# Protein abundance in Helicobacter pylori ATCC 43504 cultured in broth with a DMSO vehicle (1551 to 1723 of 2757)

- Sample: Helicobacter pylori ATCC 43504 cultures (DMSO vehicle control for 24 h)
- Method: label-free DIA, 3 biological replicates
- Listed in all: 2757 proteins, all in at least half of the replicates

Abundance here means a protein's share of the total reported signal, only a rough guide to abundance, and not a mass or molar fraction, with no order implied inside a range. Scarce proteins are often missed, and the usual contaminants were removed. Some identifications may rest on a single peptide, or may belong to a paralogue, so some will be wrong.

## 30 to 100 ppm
- acpS, Holo-[acyl-carrier-protein] synthase
- EGW01_00600, Amino acid permease
- HPATCC43504_00813, Glycosyltransferase family 25
- HPATCC43504_01123, Lipoprotein
- HPIN_06395, Phosphoribosyltransferase
- HPSA_00830, Delta-aminolevulinic acid dehydratase
- hypC, Hydrogenase assembly protein HupF
- nadE, NH(3)-dependent NAD(+) synthetase

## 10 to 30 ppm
- AA973_05540, Heme chaperone HemW
- AA977_00120, Carboxynorspermidine decarboxylase
- AA977_03650, Tat pathway signal sequence domain protein
- AA977_06410, LPP20 lipofamily protein
- alr, Alanine racemase
- alr, Alanine racemase
- AM496_01990, Antibiotic ABC transporter permease
- AM496_02705, Uncharacterized protein
- aroB, 3-dehydroquinate synthase
- aroE, Shikimate dehydrogenase (NADP(+))
- ATCC43526_ICEHptfs4a_08, Uncharacterized protein
- B0X45_03430, 16S rRNA (Guanine(966)-N(2))-methyltransferase RsmD
- B0X52_03760, Inner membrane protein
- B0X52_07095, Sodium:calcium antiporter
- BB388_04120, tRNA threonylcarbamoyladenosine biosynthesis protein TsaE
- BB399_02055, Oxidoreductase
- BB415_07535, Uncharacterized protein
- BGL68_03430, Lytic murein transglycosylase
- BW246_08725, Transposase
- BZK18_04740, Sodium:alanine symporter family protein
- BZK18_07285, Molybdate ABC transporter substrate-binding protein
- BZK22_01665, L-lactate permease
- C2840_01575, Polyisoprenoid-binding protein
- C2R50_03710, Lipoprotein
- C2R54_04750, Acetolactate synthase
- C2R55_05790, 3-deoxy-D-manno-octulosonate 8-phosphate phosphatase KdsC
- C2R60_04535, Osmoprotection protein
- C2R60_06580, Uncharacterized protein
- C2R69_00305, Alpha/beta hydrolase
- C2R88_00700, succinate dehydrogenase
- C2R88_03945, 3-methyladenine DNA glycosylase
- C2R92_02440, Peptidase S41
- cagT, CAG pathogenicity island protein 12
- cinA, Competence-damaged protein
- clpA, Chaperone protein ClpB
- CV728_01445, Aldo/keto reductase
- cysE, Serine acetyltransferase
- czcA, Cobalt-zinc-cadmium resistance protein CzcA
- DB721_00715, Campylobacter invasion antigen D C-terminal domain-containing protein
- DD751_04760, Osmoprotection ATP-binding protein
- DD776_04650, Plasmid stabilization protein
- DDP44_00150, Cell division protein FstI
- dnaB, Replicative DNA helicase
- dppB, ABC transporter permease
- EC515_00500, Exonuclease
- EC518_09095, SDR family oxidoreductase
- EC594_08375, Outer membrane protein
- EC594_08390, YihA family ribosome biogenesis GTP-binding protein
- EDB76_03905, Ni/Fe hydrogenase
- EDC13_05080, ATP-binding protein
- EPC71_00185, Flagellar hook protein FlgE
- EPC73_00350, Purine-nucleoside phosphorylase
- F7209_04195, M48 family metallopeptidase
- F7220_07575, GIY-YIG nuclease family protein
- fdx, 4Fe-4S dicluster domain-containing protein
- flgA, Flagella basal body P-ring formation protein FlgA
- flgG, Flagellar basal-body rod protein FlgG
- flhA, Flagellar biosynthesis protein FlhA
- fliD, Flagellar hook-associated protein 2
- fliN, Flagellar motor switch protein
- fliS, Flagellar secretion chaperone FliS
- gap, Glyceraldehyde-3-phosphate dehydrogenase
- gmd, GDP-mannose 4,6-dehydratase
- GZ76_02320, DUF3972 domain-containing protein
- hemB, Delta-aminolevulinic acid dehydratase
- hemC, Porphobilinogen deaminase
- hemN_1, Heme chaperone HemW
- Hgd, 2-(Hydroxymethyl)glutarate dehydrogenase
- HMPREF0462_0047, Uncharacterized protein
- HMPREF0462_0671, AB hydrolase-1 domain-containing protein
- HMPREF1399_00529, Outer membrane protein
- HMPREF1399_00974, Agmatine deiminase
- HMPREF1401_00390, Type I restriction-modification system, M subunit
- hofF, Outer membrane beta-barrel protein HofF
- HPAKL86_01720, Outer membrane protein (Omp6)
- HPAKL86_02050, Penicillin-binding protein 1A
- HPATCC43504_00133, DUF262 domain-containing protein
- HPATCC43504_00185, Uncharacterized protein
- HPATCC43504_00646, KH domain-containing protein
- HPATCC43504_00831, Protein hydE
- HPATCC43504_00927, ATP-binding protein
- HPATCC43504_00940, AP-4-A phosphorylase
- HPATCC43504_01044, site-specific DNA-methyltransferase (adenine-specific)
- HPATCC43504_01124, 6-carboxy-5,6,7,8-tetrahydropterin synthase
- HPATCC43504_01153, GTP cyclohydrolase 1 type 2
- HPATCC43504_01191, Ferrochelatase
- HPATCC43504_01300, DUF115 domain-containing protein
- HPATCC43504_01318, Outer membrane family protein
- HPATCC43504_01323, DUF2147 domain-containing protein
- HPATCC43504_01440, Alginate lyase
- HPATCC43504_01602, Toxin-antitoxin system antitoxin component
- HPATCC43504_01608, Purine nucleoside phosphorylase
- HPHPH1_0401, Uncharacterized protein
- HPHPH41_0781, Septum formation initiator
- HPHPH45_0503, Protein CR006 P-loop domain-containing protein
- HPNQ4076_0191, Putative cysteine desulfurase
- HPOKI112_06120, Membrane protein
- HPP12_0890, R4 protein
- HPPC_03065, Cytoplasmic pump protein of the hefABC efflux system HefC
- HPSA_04760, DUF1049 domain-containing protein
- HPSH169_00770, General glycosylation pathway protein
- HPSJM_01545, Cell division protein (FtsH)
- HPSJM_06940, CopG family transcriptional regulator
- hsdM, site-specific DNA-methyltransferase (adenine-specific)
- hypF, Carbamoyltransferase
- I6944_06605, Peptidoglycan DD-metalloendopeptidase family protein
- JQ491_07280, Ppx/GppA family phosphatase
- kch, Potassium channel protein
- L930_02185, PLD phosphodiesterase domain-containing protein
- L931_01895, Methyl-accepting chemotaxis protein
- L933_02355, Aminopeptidase A
- L934_07125, Large ribosomal subunit protein uL4
- L935_08730, Cytosine-specific methyltransferase
- lgt, Phosphatidylglycerol--prolipoprotein diacylglyceryl transferase
- lnt, Apolipoprotein N-acyltransferase
- lpxC, UDP-3-O-acyl-N-acetylglucosamine deacetylase
- metK, S-adenosylmethionine synthase
- miaA, tRNA dimethylallyltransferase
- mltG, Endolytic murein transglycosylase
- moaA, GTP 3',8-cyclase
- moaC, Cyclic pyranopterin monophosphate synthase
- modA, Molybdate-binding periplasmic protein
- motB, Motility protein B
- msbA, Lipid A export ATP-binding/permease proteinMsbA
- mtaB, Threonylcarbamoyladenosine tRNAmethylthiotransferase MtaB
- N202_04310, LPP20 lipofamily protein
- N203_03855, CopG family transcriptional regulator
- N402_05555, MFS transporter
- N871_02005, site-specific DNA-methyltransferase (adenine-specific)
- NCTC13094_01003, Periplasmic protein
- NCTC13338_00730, 5-formyltetrahydrofolate cyclo-ligase
- nnr, NAD(P)H-hydrate epimerase
- nnrE, NAD(P)H-hydrate epimerase
- nth, Endonuclease III
- NY40_1626, Amino acid ABC transporter permease
- obg, GTPase Obg
- obgE
- OUC_0556, Outer membrane family protein
- P741_003050, Nicotinamide-nucleotide amidohydrolase family protein
- pabB, Aminodeoxychorismate synthase component 1
- PBP1, Penicillin binding protein
- pseH, UDP-4-amino-4,6-dideoxy-N-acetyl-beta-L-altrosamine N-acetyltransferase
- queA, S-adenosylmethionine:tRNA ribosyltransferase-isomerase
- queE, 7-carboxy-7-deazaguanine synthase
- radA, DNA repair protein RadA
- rfaF, lipopolysaccharide heptosyltransferase II
- rlmH, Ribosomal RNA large subunit methyltransferase H
- rlpA, Probable endolytic peptidoglycan transglycosylase RlpA
- rluD, RNA pseudouridylate synthase
- ruvA, Holliday junction branch migration complex subunit RuvA
- secF, Protein-export membrane protein SecF
- serS, Serine--tRNA ligase
- slt, Soluble lytic murein transglycosylase
- sppA, Signal peptide peptidase SppA
- tatB, Sec-independent protein translocase protein TatB homolog
- tgt, Queuine tRNA-ribosyltransferase
- thiD, hydroxymethylpyrimidine kinase
- tlpB, Methyl-accepting chemotaxis protein TlpB
- trpD, Anthranilate phosphoribosyltransferase
- trpE, Anthranilate synthase component 1
- truD, tRNA pseudouridine synthase D
- uvrD, DNA 3'-5' helicase
- waaF, lipopolysaccharide heptosyltransferase II
- ybeY, Endoribonuclease YbeY
- ydiS, Type-2 restriction enzyme BsuMI component YdiS